== Hordeum vulgare A0A287MCU7 – Uncharacterized protein ==

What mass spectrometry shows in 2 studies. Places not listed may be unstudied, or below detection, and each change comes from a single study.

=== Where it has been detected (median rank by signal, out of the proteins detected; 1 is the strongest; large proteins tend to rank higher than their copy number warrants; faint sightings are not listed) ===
- root [no. 550 of 1900 (1 study)]
- root tip [no. 970 of 3900 (1 study)]
- shoot [no. 840 of 1800 (1 study)]

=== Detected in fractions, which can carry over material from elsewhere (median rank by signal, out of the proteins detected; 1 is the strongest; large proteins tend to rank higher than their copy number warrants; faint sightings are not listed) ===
- root tip, chromosome-depleted fraction [no. 670 of 4200 (1 study)]
- root tip, chromosomes [no. 790 of 3400 (1 study)]

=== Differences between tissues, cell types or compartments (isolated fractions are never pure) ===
- Hordeum vulgare | shoot vs root, untreated | 1.8-fold lower (n=3)